ccr1 – NADPH--cytochrome P450 reductase in Schizosaccharomyces pombe

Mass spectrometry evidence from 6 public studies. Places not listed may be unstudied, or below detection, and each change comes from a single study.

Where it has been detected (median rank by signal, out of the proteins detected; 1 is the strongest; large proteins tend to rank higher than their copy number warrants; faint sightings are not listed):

• cultured cells: #680 of 2400 (3 studies, 680 to 720)

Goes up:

• fission yeast p41-nmt1:slp1 cells grown in EMM | thiamine (6 h, slp1 repression) vs 0 h | 1.5x (n=4)
• culture medium of Schizosaccharomyces pombe cells grown in defined synthetic medium for 12 h | phosphate starvation for 12 h vs phosphate-replete medium | 2.2x (n=3)

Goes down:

• Schizosaccharomyces pombe whole-cell lysates | phosphate-free medium for 12 h vs before starvation | 1.3x
• Schizosaccharomyces pombe whole-cell lysates | phosphate-free medium for 24 h vs before starvation | 2.1x

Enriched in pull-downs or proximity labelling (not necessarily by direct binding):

• anti-GFP pull-downs from fission yeast cells | Hap2-GFP pull-down vs untagged control | quantified only in Hap2-GFP bait (n=3)